== Daphnia magna EOG090X0CQA (EOG090X0CQA) ==

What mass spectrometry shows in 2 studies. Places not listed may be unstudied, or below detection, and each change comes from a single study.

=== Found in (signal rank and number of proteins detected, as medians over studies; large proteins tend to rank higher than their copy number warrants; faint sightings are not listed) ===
* whole organism | no. 460 of 2300 (1 study)
* whole body | no. 1600 of 4400 (1 study)
* gut | no. 1800 of 5000 (1 study)